Title: Proteome of cold-grown Arabidopsis thaliana var1-1 (FtsH5) mutant versus wild-type plants at 12 °C (rows 1–138 of 1108)

The var1-1 mutant lacks FtsH5, a subunit of the thylakoid FtsH protease that removes damaged photosystem II proteins. At 12 °C the mutant develops albino, growth-retarded leaves, and the study links this to singlet-oxygen signaling and to activated salicylic acid (SA) biosynthesis. Whole plants grown at 12 °C were compared: mutants were harvested at 50 days and wild-type Col-0 at 30 days, so the two sides differ in age as well as genotype.

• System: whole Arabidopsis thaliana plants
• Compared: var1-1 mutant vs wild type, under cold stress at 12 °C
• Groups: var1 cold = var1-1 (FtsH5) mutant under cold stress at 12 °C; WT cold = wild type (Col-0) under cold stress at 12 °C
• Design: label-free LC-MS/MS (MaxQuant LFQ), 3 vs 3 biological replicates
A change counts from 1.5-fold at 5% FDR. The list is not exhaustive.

Of 3573 proteins tested, 499 were higher and 609 lower in “var1 cold” than in “WT cold”.

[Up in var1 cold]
{"gene": "PLP2", "description": "Patatin-like protein 2", "fold change": "250×", "consistent replicates": "3/3"}
{"gene": "GSTF6", "description": "Glutathione S-transferase F6", "fold change": "200×", "consistent replicates": "3/3"}
{"gene": "XTH24", "description": "Xyloglucan endotransglucosylase/hydrolase protein 24", "fold change": "130×", "consistent replicates": "3/3"}
{"gene": "KTI4", "description": "Kunitz trypsin inhibitor 4", "fold change": "50×", "consistent replicates": "3/3"}
{"gene": "PER50", "description": "Peroxidase 50", "fold change": "41×", "consistent replicates": "3/3"}
{"gene": "DJ1E", "description": "DJ-1 protein homolog E", "fold change": "41×", "consistent replicates": "3/3"}
{"gene": "NIT2", "description": "Nitrilase 2", "fold change": "29×", "consistent replicates": "3/3"}
{"gene": "PME17", "description": "Probable pectinesterase/pectinesterase inhibitor 17", "fold change": "28×", "consistent replicates": "3/3"}
{"gene": "GSTF7", "description": "Glutathione S-transferase F7", "fold change": "28×", "consistent replicates": "3/3"}
{"gene": "DOX1", "description": "Alpha-dioxygenase 1", "fold change": "18×", "consistent replicates": "3/3"}
{"gene": "UGT87A2", "description": "UDP-glycosyltransferase 87A2", "fold change": "17×", "consistent replicates": "3/3"}
{"gene": "MPA24.10", "description": "2-oxoglutarate dehydrogenase, mitochondrial", "fold change": "15×", "consistent replicates": "3/3"}
{"gene": "At5g42250", "description": "Alcohol dehydrogenase-like 7", "fold change": "12×", "consistent replicates": "3/3"}
{"gene": "GSTF2/GSTF3", "description": "Glutathione S-transferase F2", "fold change": "12×", "consistent replicates": "3/3"}
{"gene": "AHB1", "description": "Anaerobic nitrite reductase AHB1", "fold change": "12×", "consistent replicates": "3/3"}
{"gene": "TRX5", "description": "Thioredoxin H5", "fold change": "11×", "consistent replicates": "3/3"}
{"gene": "MSF3.7", "description": "Expressed protein", "fold change": "10×", "consistent replicates": "3/3"}
{"gene": "ATTI1", "description": "Defensin-like protein 195", "fold change": "10×", "consistent replicates": "3/3"}
{"gene": "CSY3", "description": "Citrate synthase 3, peroxisomal", "fold change": "9.6×", "consistent replicates": "3/3"}
{"gene": "LLP", "description": "Lectin-like protein", "fold change": "9.3×", "consistent replicates": "3/3"}
{"gene": "PER71", "description": "Peroxidase 71", "fold change": "8.8×", "consistent replicates": "3/3"}
{"gene": "ACA1", "description": "Calcium-transporting ATPase 1", "fold change": "8.2×", "consistent replicates": "2/2"}
{"gene": "MES16", "description": "pFDCC methylesterase MES16", "fold change": "7.5×", "consistent replicates": "3/3"}
{"gene": "At1g75040", "description": "Pathogenesis-related protein 5", "fold change": "7.5×", "consistent replicates": "3/3"}
{"gene": "UGT74F2", "description": "UDP-glycosyltransferase 74F2", "fold change": "7.4×", "consistent replicates": "3/3"}
{"gene": "PMAT1", "description": "Phenolic glucoside malonyltransferase 1", "fold change": "7.2×", "consistent replicates": "3/3"}
{"gene": "PGDH2", "description": "D-3-phosphoglycerate dehydrogenase 2, chloroplastic", "fold change": "7.2×", "consistent replicates": "3/3"}
{"gene": "PER34", "description": "Peroxidase 34", "fold change": "7×", "consistent replicates": "3/3"}
{"gene": "MJK13.11", "description": "AT3g15450/MJK13_11", "fold change": "7×", "consistent replicates": "3/3"}
{"gene": "LRX3", "description": "Leucine-rich repeat extensin-like protein 3", "fold change": "7×", "consistent replicates": "3/3"}
{"gene": "T8B10_80", "description": "At3g60420", "fold change": "6.8×", "consistent replicates": "3/3"}
{"gene": "CYCLASE1", "description": "Cyclase-like protein 1", "fold change": "6.8×", "consistent replicates": "3/3"}
{"gene": "KEU", "description": "SNARE-interacting protein KEULE", "fold change": "6.8×", "consistent replicates": "3/3"}
{"gene": "HEL", "description": "Hevein-like preproprotein", "fold change": "6.8×", "consistent replicates": "3/3"}

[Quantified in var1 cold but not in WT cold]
{"gene": "SAG13", "protein name": "Senescence-associated protein 13", "replicates detected": "3/3"}
{"gene": "PER62", "protein name": "Peroxidase 62", "replicates detected": "3/3"}
{"gene": "IAN8", "protein name": "Immune-associated nucleotide-binding protein 8", "replicates detected": "3/3"}
{"gene": "ASN1", "protein name": "Asparagine synthetase [glutamine-hydrolyzing] 1", "replicates detected": "3/3"}
{"gene": "BG2", "protein name": "Glucan endo-1,3-beta-glucosidase, acidic isoform", "replicates detected": "3/3"}
{"gene": "XPO1B", "protein name": "Protein EXPORTIN 1B", "replicates detected": "3/3"}
{"gene": "THA1", "protein name": "Low-specificity L-threonine aldolase 1", "replicates detected": "3/3"}
{"gene": "BG3", "protein name": "Probable glucan endo-1,3-beta-glucosidase BG3", "replicates detected": "3/3"}
{"gene": "NUDT7", "protein name": "Nudix hydrolase 7", "replicates detected": "3/3"}
{"gene": "NUDT6", "protein name": "Nudix hydrolase 6", "replicates detected": "3/3"}
{"gene": "ARD1", "protein name": "Acireductone dioxygenase 1", "replicates detected": "3/3"}
{"gene": "At1g30730", "protein name": "Berberine bridge enzyme-like 11", "replicates detected": "3/3"}
{"gene": "EGC2", "protein name": "EG45-like domain containing protein 2", "replicates detected": "3/3"}
{"gene": "At3g46280", "protein name": "Kinase-like protein", "replicates detected": "3/3"}
{"gene": "At3g28540", "protein name": "AAA-ATPase At3g28540", "replicates detected": "3/3"}
{"gene": "DMR6", "protein name": "Protein DOWNY MILDEW RESISTANCE 6", "replicates detected": "3/3"}
{"gene": "LHT1", "protein name": "Lysine histidine transporter 1", "replicates detected": "3/3"}
{"gene": "ABC1", "protein name": "Protein ABC transporter 1, mitochondrial", "replicates detected": "3/3"}
{"gene": "CWINV6", "protein name": "Beta-fructofuranosidase, insoluble isoenzyme CWINV6", "replicates detected": "3/3"}
{"gene": "PDI", "protein name": "FrnE protein-like", "replicates detected": "3/3"}
{"gene": "AIG2A", "protein name": "Protein AIG2 A", "replicates detected": "3/3"}
{"gene": "JAL17", "protein name": "Jacalin-related lectin 17", "replicates detected": "3/3"}
{"gene": "SBT3.5", "protein name": "Subtilisin-like protease SBT3.5", "replicates detected": "3/3"}
{"gene": "PCR1", "protein name": "Protein PLANT CADMIUM RESISTANCE 1", "replicates detected": "3/3"}
{"gene": "HIR2", "protein name": "Hypersensitive-induced response protein 2", "replicates detected": "3/3"}
{"gene": "PER51", "protein name": "Peroxidase 51", "replicates detected": "3/3"}
{"gene": "CYP71A12/CYP71A18", "protein name": "Cytochrome P450 71A12", "replicates detected": "3/3"}
{"gene": "DHYPRP1", "protein name": "Protease inhibitor/seed storage/lipid transfer protein (LTP) family protein", "replicates detected": "3/3"}
{"gene": "KIN1", "protein name": "Stress-induced protein KIN1", "replicates detected": "3/3"}
{"gene": "RNC4", "protein name": "Ribonuclease III family protein", "replicates detected": "3/3"}
{"gene": "SSL5", "protein name": "Protein STRICTOSIDINE SYNTHASE-LIKE 5", "replicates detected": "3/3"}
{"gene": "MBD2.2", "protein name": "HXXXD-type acyl-transferase family protein", "replicates detected": "3/3"}
{"gene": "BGLU25", "protein name": "Probable inactive beta-glucosidase 25", "replicates detected": "3/3"}
{"gene": "At5g19485", "protein name": "Translation initiation factor eIF2B subunit gamma", "replicates detected": "3/3"}
{"gene": "At1g03210", "protein name": "F15K9.19 protein", "replicates detected": "3/3"}

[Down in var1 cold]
{"gene name": "psaB", "protein name": "Photosystem I P700 chlorophyll a apoprotein A2", "fold change": "1100×", "consistent replicates": "3/3"}
{"gene name": "psaA", "protein name": "Photosystem I P700 chlorophyll a apoprotein A1", "fold change": "250×", "consistent replicates": "3/3"}
{"gene name": "LHCB6", "protein name": "Chlorophyll a-b binding protein, chloroplastic", "fold change": "230×", "consistent replicates": "3/3"}
{"gene name": "PSAN", "protein name": "Photosystem I reaction center subunit N, chloroplastic", "fold change": "230×", "consistent replicates": "2/2"}
{"gene name": "LHCB4.2", "protein name": "Chlorophyll a-b binding protein CP29.2, chloroplastic", "fold change": "220×", "consistent replicates": "3/3"}
{"gene name": "PSAF", "protein name": "Photosystem I reaction center subunit III, chloroplastic", "fold change": "210×", "consistent replicates": "3/3"}
{"gene name": "LHCA3", "protein name": "Photosystem I chlorophyll a/b-binding protein 3-1, chloroplastic", "fold change": "150×", "consistent replicates": "3/3"}
{"gene name": "psbB", "protein name": "Photosystem II CP47 reaction center protein", "fold change": "150×", "consistent replicates": "3/3"}
{"gene name": "PSBR", "protein name": "Photosystem II 10 kDa polypeptide, chloroplastic", "fold change": "140×", "consistent replicates": "3/3"}
{"gene name": "CHLM", "protein name": "Magnesium protoporphyrin IX methyltransferase, chloroplastic", "fold change": "140×", "consistent replicates": "3/3"}
{"gene name": "PTAC16", "protein name": "Protein PLASTID TRANSCRIPTIONALLY ACTIVE 16, chloroplastic", "fold change": "130×", "consistent replicates": "3/3"}
{"gene name": "psaD1", "protein name": "Photosystem I reaction center subunit II-1, chloroplastic", "fold change": "91×", "consistent replicates": "3/3"}
{"gene name": "psaC", "protein name": "Photosystem I iron-sulfur center", "fold change": "73×", "consistent replicates": "3/3"}
{"gene name": "PPL1", "protein name": "PsbP-like protein 1, chloroplastic", "fold change": "71×", "consistent replicates": "3/3"}
{"gene name": "PNSB2", "protein name": "Photosynthetic NDH subunit of subcomplex B 2, chloroplastic", "fold change": "68×", "consistent replicates": "2/2"}
{"gene name": "LHCB3", "protein name": "Chlorophyll a-b binding protein 3, chloroplastic", "fold change": "63×", "consistent replicates": "3/3"}
{"gene name": "psbD", "protein name": "Photosystem II D2 protein", "fold change": "54×", "consistent replicates": "3/3"}
{"gene name": "LHB1B1", "protein name": "Chlorophyll a-b binding protein, chloroplastic", "fold change": "52×", "consistent replicates": "3/3"}
{"gene name": "psbC", "protein name": "Photosystem II CP43 reaction center protein", "fold change": "51×", "consistent replicates": "3/3"}
{"gene name": "LHCB4.1", "protein name": "Chlorophyll a-b binding protein CP29.1, chloroplastic", "fold change": "48×", "consistent replicates": "3/3"}
{"gene name": "PSAE1", "protein name": "Photosystem I reaction center subunit IV A, chloroplastic", "fold change": "41×", "consistent replicates": "2/2"}
{"gene name": "PATL1", "protein name": "Patellin-1", "fold change": "39×", "consistent replicates": "2/2"}
{"gene name": "LHB1B2", "protein name": "Chlorophyll a-b binding protein, chloroplastic", "fold change": "38×", "consistent replicates": "3/3"}
{"gene name": "PDE334", "protein name": "AT4g32260/F10M6_100", "fold change": "37×", "consistent replicates": "2/2"}
{"gene name": "psbA", "protein name": "Photosystem II protein D1", "fold change": "34×", "consistent replicates": "3/3"}
{"gene name": "atpF", "protein name": "ATP synthase subunit b, chloroplastic", "fold change": "32×", "consistent replicates": "3/3"}
{"gene name": "PSB27-1", "protein name": "Photosystem II repair protein PSB27-H1, chloroplastic", "fold change": "31×", "consistent replicates": "3/3"}
{"gene name": "PNSB1", "protein name": "Photosynthetic NDH subunit of subcomplex B 1, chloroplastic", "fold change": "31×", "consistent replicates": "3/3"}
{"gene name": "LHCB2.2/LHCB2.1/LHCB2.4", "protein name": "Chlorophyll a-b binding protein 2.2, chloroplastic", "fold change": "29×", "consistent replicates": "3/3"}
{"gene name": "petA", "protein name": "Cytochrome f", "fold change": "29×", "consistent replicates": "3/3"}
{"gene name": "PSBQ1", "protein name": "Oxygen-evolving enhancer protein 3-1, chloroplastic", "fold change": "28×", "consistent replicates": "3/3"}
{"gene name": "At3g63540", "protein name": "Thylakoid lumenal 19 kDa protein, chloroplastic", "fold change": "27×", "consistent replicates": "3/3"}
{"gene name": "FTSH5", "protein name": "ATP-dependent zinc metalloprotease FTSH 5, chloroplastic", "fold change": "25×", "consistent replicates": "3/3"}
{"gene name": "LHCB5", "protein name": "Chlorophyll a-b binding protein CP26, chloroplastic", "fold change": "24×", "consistent replicates": "3/3"}

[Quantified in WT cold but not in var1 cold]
{"gene": "PSAL", "description": "Photosystem I reaction center subunit XI, chloroplastic", "replicates detected": "3/3"}
{"gene": "LHCA2", "description": "Photosystem I chlorophyll a/b-binding protein 2, chloroplastic", "replicates detected": "3/3"}
{"gene": "PSBQ2", "description": "Oxygen-evolving enhancer protein 3-2, chloroplastic", "replicates detected": "3/3"}
{"gene": "atpI", "description": "ATP synthase subunit a, chloroplastic", "replicates detected": "3/3"}
{"gene": "FKBP13", "description": "Peptidyl-prolyl cis-trans isomerase FKBP13, chloroplastic", "replicates detected": "3/3"}
{"gene": "ndhF", "description": "NAD(P)H-quinone oxidoreductase subunit 5, chloroplastic", "replicates detected": "3/3"}
{"gene": "FKBP16-4", "description": "Peptidyl-prolyl cis-trans isomerase FKBP16-4, chloroplastic", "replicates detected": "3/3"}
{"gene": "CP12-2", "description": "Calvin cycle protein CP12-2, chloroplastic", "replicates detected": "3/3"}
{"gene": "LHCA4", "description": "Chlorophyll a-b binding protein 4, chloroplastic", "replicates detected": "3/3"}
{"gene": "OHP2", "description": "Light-harvesting complex-like protein OHP2, chloroplastic", "replicates detected": "3/3"}
{"gene": "PIP1-3", "description": "Aquaporin PIP1-3", "replicates detected": "3/3"}
{"gene": "At1g21500", "description": "F24J8.11 protein", "replicates detected": "3/3"}
{"gene": "PSA2", "description": "Protein PHOTOSYSTEM I ASSEMBLY 2, chloroplastic", "replicates detected": "3/3"}
{"gene": "ndhH", "description": "NAD(P)H-quinone oxidoreductase subunit H, chloroplastic", "replicates detected": "3/3"}
{"gene": "LHCB4.3", "description": "Chlorophyll a-b binding protein CP29.3, chloroplastic", "replicates detected": "3/3"}
{"gene": "ycf3", "description": "Photosystem I assembly protein Ycf3", "replicates detected": "3/3"}
{"gene": "LPA3", "description": "Protein LPA3", "replicates detected": "3/3"}
{"gene": "LHCA1", "description": "Chlorophyll a-b binding protein 6, chloroplastic", "replicates detected": "3/3"}
{"gene": "LHCB1.3", "description": "Chlorophyll a-b binding protein 1, chloroplastic", "replicates detected": "3/3"}
{"gene": "MLP329", "description": "MLP-like protein 329", "replicates detected": "3/3"}
{"gene": "LHCA6", "description": "Photosystem I chlorophyll a/b-binding protein 6, chloroplastic", "replicates detected": "3/3"}
{"gene": "CYP26-2", "description": "Peptidyl-prolyl cis-trans isomerase CYP26-2, chloroplastic", "replicates detected": "3/3"}
{"gene": "EXPA11", "description": "Expansin-A11", "replicates detected": "3/3"}
{"gene": "At3g59780", "description": "Rhodanese/Cell cycle control phosphatase superfamily protein", "replicates detected": "3/3"}
{"gene": "At5g42765", "description": "Plasma membrane fusion protein", "replicates detected": "3/3"}
{"gene": "SPS4", "description": "Sucrose-phosphate synthase 4", "replicates detected": "3/3"}
{"gene": "ROQH", "description": "At4g31530", "replicates detected": "3/3"}
{"gene": "DGR1", "description": "Protein DUF642 L-GALACTONO-1,4-LACTONE-RESPONSIVE GENE 1", "replicates detected": "3/3"}
{"gene": "SUN1", "description": "SUN domain-containing protein 1", "replicates detected": "3/3"}
{"gene": "At1g60000", "description": "AT1G60000 protein", "replicates detected": "3/3"}
{"gene": "PER3", "description": "Peroxidase 3", "replicates detected": "3/3"}
{"gene": "At5g27390", "description": "Tagatose-6-phosphate ketose/aldose isomerase, putative (Mog1/PsbP/DUF1795-like photosystem II reaction center PsbP family protein)", "replicates detected": "3/3"}
{"gene": "TGG5", "description": "Myrosinase 5", "replicates detected": "3/3"}
{"gene": "ndhM", "description": "NAD(P)H-quinone oxidoreductase subunit M, chloroplastic", "replicates detected": "3/3"}
{"gene": "JAL20", "description": "Jacalin-related lectin 20", "replicates detected": "3/3"}

Core subunits of both photosystems, light-harvesting antenna proteins, chloroplast ATP synthase and NDH subunits are strongly depleted in the mutant, and several, including PSAL, LHCA2 and LHCA4, were not detected in it. This is consistent with the loss of thylakoid membranes in albino tissue. Proteins that rise include SA- and defence-associated markers such as pathogenesis-related protein 5, phi-class glutathione S-transferases, NUDT6 and NUDT7, SAG13, alpha-dioxygenase 1 and many peroxidases. Some of the difference may also reflect the plants' different ages.